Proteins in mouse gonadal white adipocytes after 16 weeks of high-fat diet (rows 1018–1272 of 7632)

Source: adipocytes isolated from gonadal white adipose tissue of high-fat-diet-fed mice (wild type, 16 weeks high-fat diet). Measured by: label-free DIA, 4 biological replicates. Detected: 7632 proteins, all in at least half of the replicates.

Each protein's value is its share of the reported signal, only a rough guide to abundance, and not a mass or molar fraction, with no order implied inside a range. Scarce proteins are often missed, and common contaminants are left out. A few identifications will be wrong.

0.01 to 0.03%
symbol,description
Abcd3,ATP-binding cassette sub-family D member 3
Acat2,"Acetyl-CoA acetyltransferase, cytosolic"
Acot13,Acyl-coenzyme A thioesterase 13
Acot2,"Acyl-coenzyme A thioesterase 2, mitochondrial"
Acot9,"Acyl-coenzyme A thioesterase 9, mitochondrial"
Acp2,Lysosomal acid phosphatase
Acsf2,"Medium-chain acyl-CoA ligase ACSF2, mitochondrial"
Acyp2,Acylphosphatase-2
Afdn,Afadin
Agpat3,1-acyl-sn-glycerol-3-phosphate acyltransferase gamma
Ahcy,Adenosylhomocysteinase
Aldh3a2,Aldehyde dehydrogenase family 3 member A2
Aldh4a1,"Delta-1-pyrroline-5-carboxylate dehydrogenase, mitochondrial"
Ap2s1,AP-2 complex subunit sigma
Apool,MICOS complex subunit Mic27
Aprt,Adenine phosphoribosyltransferase
Arcn1,Coatomer subunit delta
Asap1,"Arf-GAP with SH3 domain, ANK repeat and PH domain-containing protein 1"
Atp5f1e,"ATP synthase F(1) complex subunit epsilon, mitochondrial"
Atp6v0d2,V-type proton ATPase subunit d 2
Auh,"Methylglutaconyl-CoA hydratase, mitochondrial"
AW551984,von Willebrand factor A domain-containing protein 5A
Bcl2l13,Bcl-2-like protein 13
Blmh,Bleomycin hydrolase
Bphl,Serine hydrolase BPHL
Bscl2,Seipin
C1qb,Complement C1q subcomponent subunit B
Camk2d,Calcium/calmodulin-dependent protein kinase type II subunit delta
Carnmt1,Carnosine N-methyltransferase
Cd151,CD151 antigen
Cd1d1,Antigen-presenting glycoprotein CD1d1
Cd300lg,CMRF35-like molecule 9
Cdipt,CDP-diacylglycerol--inositol 3-phosphatidyltransferase
Cds2,Phosphatidate cytidylyltransferase 2
Cgrrf1,Cell growth regulator with RING finger domain protein 1
Chmp2a,Charged multivesicular body protein 2a
Chmp5,Charged multivesicular body protein 5
Cisd2,CDGSH iron-sulfur domain-containing protein 2
Ckap4,Cytoskeleton-associated protein 4
Cmbl,Carboxymethylenebutenolidase homolog
Col4a2,Collagen alpha-2(IV) chain
Col5a1,Collagen alpha-1(V) chain
Cope,Coatomer subunit epsilon
Cp,Ceruloplasmin
Cpq,Carboxypeptidase Q
Cse1l,Exportin-2
Cttn,Src substrate cortactin
Cuta,Protein CutA
Cyfip1,Cytoplasmic FMR1-interacting protein 1
Cygb,Cytoglobin
Cyp4b1,Cytochrome P450 4B1
Dag1,Dystroglycan 1
Dbt,"Lipoamide acyltransferase component of branched-chain alpha-keto acid dehydrogenase complex, mitochondrial"
Derl1,Derlin-1
Dhrs7,Dehydrogenase/reductase SDR family member 7
Dnaja2,DnaJ homolog subfamily A member 2
Dnajb11,DnaJ homolog subfamily B member 11
Dnm2,Dynamin-2
Dync1i2,Cytoplasmic dynein 1 intermediate chain 2
Dync1li1,Cytoplasmic dynein 1 light intermediate chain 1
Ehhadh,Peroxisomal bifunctional enzyme
Eif3a,Eukaryotic translation initiation factor 3 subunit A
Eif3f,Eukaryotic translation initiation factor 3 subunit F
Eif4g1,Eukaryotic translation initiation factor 4 gamma 1
Elmo2,Engulfment and cell motility protein 2
Emc8,ER membrane protein complex subunit 8
Esyt2,Extended synaptotagmin-2
Etf1,Eukaryotic peptide chain release factor subunit 1
Exoc5,Exocyst complex component 5
Faf2,FAS-associated factor 2
Fam177a1,Protein FAM177A1
Fhl1,Four and a half LIM domains protein 1
Fitm2,Acyl-coenzyme A diphosphatase FITM2
Flnb,Filamin-B
Fn1,Fibronectin
Fubp1,Far upstream element-binding protein 1
Glo1,Lactoylglutathione lyase
Glrx5,"Glutaredoxin-related protein 5, mitochondrial"
Gnao1,Guanine nucleotide-binding protein G(o) subunit alpha
Gpat3,Glycerol-3-phosphate acyltransferase 3
Gpihbp1,Glycosylphosphatidylinositol-anchored high density lipoprotein-binding protein 1
Gpt,Alanine aminotransferase 1
Grhpr,Glyoxylate reductase/hydroxypyruvate reductase
Gsr,"Glutathione reductase, mitochondrial"
Gstm2,Glutathione S-transferase Mu 2
H2-Ab1,"H-2 class II histocompatibility antigen, A beta chain"
Hdlbp,Vigilin
Hexb,Beta-hexosaminidase subunit beta
Hip1,Huntingtin-interacting protein 1
Hmgb2,High mobility group protein B2
Hmgcl,"Hydroxymethylglutaryl-CoA lyase, mitochondrial"
Hmgcs2,"Hydroxymethylglutaryl-CoA synthase, mitochondrial"
Hnrnpul2,Heterogeneous nuclear ribonucleoprotein U-like protein 2
Hpgds,Hematopoietic prostaglandin D synthase
Hspa12a,Heat shock 70 kDa protein 12A
Hspg2,Basement membrane-specific heparan sulfate proteoglycan core protein
Iars2,"Isoleucine--tRNA ligase, mitochondrial"
Ifitm3,Interferon-induced transmembrane protein 3
Ipo5,Importin-5
Isca1,"Iron-sulfur cluster assembly 1 homolog, mitochondrial"
Isoc1,Isochorismatase domain-containing protein 1
Kdm1a,Lysine-specific histone demethylase 1A
Khsrp,Far upstream element-binding protein 2
Lgals3bp,Galectin-3-binding protein
Lonp1,"Lon protease homolog, mitochondrial"
Luc7l2,Putative RNA-binding protein Luc7-like 2
Lypla1,Acyl-protein thioesterase 1
Map1s,Microtubule-associated protein 1S
Mat2a,S-adenosylmethionine synthase isoform type-2
Mcpt4,Mast cell protease 4
Mfge8,Lactadherin
Mme,Neprilysin
Mmut,"Methylmalonyl-CoA mutase, mitochondrial"
Mov10,Putative helicase MOV-10
Mpp1,55 kDa erythrocyte membrane protein
Mrc1,Macrophage mannose receptor 1
Mrpl13,Large ribosomal subunit protein uL13m
Mtdh,Protein LYRIC
Myadm,Myeloid-associated differentiation marker
Myo1e,Unconventional myosin-Ie
Naaa,N-acylethanolamine-hydrolyzing acid amidase
Naga,Alpha-N-acetylgalactosaminidase
Nagk,N-acetyl-D-glucosamine kinase
Nans,N-acetylneuraminate-9-phosphate synthase
Napa,Alpha-soluble NSF attachment protein
Napepld,N-acyl-phosphatidylethanolamine-hydrolyzing phospholipase D
Nars1,"Asparagine--tRNA ligase, cytoplasmic"
Ncln,BOS complex subunit NCLN
Ndufa12,NADH dehydrogenase [ubiquinone] 1 alpha subcomplex subunit 12
Ndufa3,NADH dehydrogenase [ubiquinone] 1 alpha subcomplex subunit 3
Ndufa7,NADH dehydrogenase [ubiquinone] 1 alpha subcomplex subunit 7
Ndufa9,"NADH dehydrogenase [ubiquinone] 1 alpha subcomplex subunit 9, mitochondrial"
Ndufb1,NADH dehydrogenase [ubiquinone] 1 beta subcomplex subunit 1
Ndufb2,"NADH dehydrogenase [ubiquinone] 1 beta subcomplex subunit 2, mitochondrial"
Ndufb4,NADH dehydrogenase [ubiquinone] 1 beta subcomplex subunit 4
Ndufb7,NADH dehydrogenase [ubiquinone] 1 beta subcomplex subunit 7
Ndufb8,"NADH dehydrogenase [ubiquinone] 1 beta subcomplex subunit 8, mitochondrial"
Ndufs2,"NADH dehydrogenase [ubiquinone] iron-sulfur protein 2, mitochondrial"
Ndufs6,"NADH dehydrogenase [ubiquinone] iron-sulfur protein 6, mitochondrial"
Niban1,Protein Niban 1
Nln,"Neurolysin, mitochondrial"
Nomo1,BOS complex subunit NOMO1
Nono,Non-POU domain-containing octamer-binding protein
Nudt7,Peroxisomal coenzyme A diphosphatase NUDT7
Nup205,Nucleoporin 205
Nup93,Nuclear pore complex protein Nup93
Ogdhl,"2-oxoglutarate dehydrogenase-like, mitochondrial"
Ostc,Oligosaccharyltransferase complex subunit OSTC
Otub1,Ubiquitin thioesterase OTUB1
P2rx4,P2X purinoceptor 4
Pafah1b1,Platelet-activating factor acetylhydrolase IB subunit beta
Paics,Bifunctional phosphoribosylaminoimidazole carboxylase/phosphoribosylaminoimidazole succinocarboxamide synthetase
Parva,Alpha-parvin
Pdap1,28 kDa heat- and acid-stable phosphoprotein
Pdhx,"Pyruvate dehydrogenase protein X component, mitochondrial"
Pdlim1,PDZ and LIM domain protein 1
Pdp2,"[Pyruvate dehydrogenase [acetyl-transferring]]-phosphatase 2, mitochondrial"
Picalm,Phosphatidylinositol-binding clathrin assembly protein
Pitpnc1,Cytoplasmic phosphatidylinositol transfer protein 1
Plaat3,Phospholipase A and acyltransferase 3
Plekho2,Pleckstrin homology domain-containing family O member 2
Plin3,Perilipin-3
Pmm2,Phosphomannomutase 2
Pmpcb,Mitochondrial-processing peptidase subunit beta
Pnpla2,Patatin-like phospholipase domain-containing protein 2
Ppp1r12a,Protein phosphatase 1 regulatory subunit 12A
Prcp,Lysosomal Pro-X carboxypeptidase
Psma3,Proteasome subunit alpha type-3
Psma4,Proteasome subunit alpha type-4
Psma6,Proteasome subunit alpha type-6
Psmb3,Proteasome subunit beta type-3
Psmb4,Proteasome subunit beta type-4
Psmc2,26S proteasome regulatory subunit 7
Psmc3,26S proteasome regulatory subunit 6A
Psmc4,26S proteasome regulatory subunit 6B
Psmc6,26S proteasome regulatory subunit 10B
Psmd1,26S proteasome non-ATPase regulatory subunit 1
Psmd11,26S proteasome non-ATPase regulatory subunit 11
Psmd13,26S proteasome non-ATPase regulatory subunit 13
Psmd14,26S proteasome non-ATPase regulatory subunit 14
Psmd2,26S proteasome non-ATPase regulatory subunit 2
Psmd3,26S proteasome non-ATPase regulatory subunit 3
Ptbp1,Polypyrimidine tract-binding protein 1
Ptbp2,Polypyrimidine tract-binding protein 2
Pxmp4,Peroxisomal membrane protein 4
Pycard,Apoptosis-associated speck-like protein containing a CARD
Qki,KH domain-containing RNA-binding protein QKI
Rab18,Ras-related protein Rab-18
Rab6a,Ras-related protein Rab-6A
Rbm39,RNA-binding protein 39
Rbmx,"RNA-binding motif protein, X chromosome"
Rcn2,Reticulocalbin-2
Rer1,Protein RER1
Rpl35a,Large ribosomal subunit protein eL33
Rpl36a,Large ribosomal subunit protein eL42
Rps24,Small ribosomal subunit protein eS24
Rps27l,Small ribosomal subunit protein eS27-like
Rps29,Small ribosomal subunit protein uS14
Rps6ka3,Ribosomal protein S6 kinase alpha-3
Ryr3,Ryanodine receptor 3
Serbp1,SERPINE1 mRNA-binding protein 1
Serpinb9b,R86
Sgpl1,Sphingosine-1-phosphate lyase 1
Sgta,Small glutamine-rich tetratricopeptide repeat-containing protein alpha
Slc37a2,Glucose-6-phosphate exchanger SLC37A2
Smpd1,Sphingomyelin phosphodiesterase
Snrnp70,U1 small nuclear ribonucleoprotein 70 kDa
Snrpd2,Small nuclear ribonucleoprotein Sm D2
Snrpg,Small nuclear ribonucleoprotein G
Sntb1,Beta-1-syntrophin
Spcs1,Signal peptidase complex subunit 1
Stmn1,Stathmin
Stx7,Syntaxin-7
Tbcd,Tubulin-specific chaperone D
Tfg,TFG protein
Tm9sf2,Transmembrane 9 superfamily member 2
Tmed2,Transmembrane emp24 domain-containing protein 2
Tmem165,Putative divalent cation/proton antiporter TMEM165
Tmem33,Transmembrane protein 33
Tns1,Tensin-1
Tor1aip1,Torsin-1A-interacting protein 1
Tor1aip2,Torsin-1A-interacting protein 2
Trim28,Transcription intermediary factor 1-beta
Tspo,Translocator protein
Tuba8,Tubulin alpha-8 chain
Twf1,Twinfilin-1
Txndc5,Thioredoxin domain-containing protein 5
U2af1,Splicing factor U2AF 35 kDa subunit
Ube2d1,Ubiquitin-conjugating enzyme E2 D1
Ube2i,SUMO-conjugating enzyme UBC9
Uchl1,Ubiquitin carboxyl-terminal hydrolase isozyme L1
Ugt1a6b,UDP-glucuronosyltransferase
Uqcr10,Cytochrome b-c1 complex subunit 9
Vkorc1l1,Vitamin K epoxide reductase complex subunit 1-like protein 1
Vma21,Vacuolar ATPase assembly integral membrane protein Vma21
Vwa8,von Willebrand factor A domain-containing protein 8
Xirp2,Xin actin-binding repeat-containing protein 2
Zswim5,Zinc finger SWIM domain-containing protein 5
Zzef1,Zinc finger ZZ-type and EF-hand domain-containing protein 1

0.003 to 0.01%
gene_name,protein_name
Acadsb,"Short/branched chain specific acyl-CoA dehydrogenase, mitochondrial"
Carhsp1,Calcium-regulated heat stable protein 1
Eif3b,Eukaryotic translation initiation factor 3 subunit B
Ggt5,Glutathione hydrolase 5 proenzyme
Naxd,ATP-dependent (S)-NAD(P)H-hydrate dehydratase
Ncstn,Nicastrin
Npc1,NPC intracellular cholesterol transporter 1
Prep,Prolyl endopeptidase
Psmb8,Proteasome subunit beta type-8
Pygb,"Glycogen phosphorylase, brain form"
Rexo2,"Oligoribonuclease, mitochondrial"
Smchd1,Structural maintenance of chromosomes flexible hinge domain-containing protein 1
Tm9sf3,Transmembrane 9 superfamily member 3
Tm9sf4,Transmembrane 9 superfamily member 4
Tomm40,Mitochondrial import receptor subunit TOM40 homolog
Uso1,General vesicular transport factor p115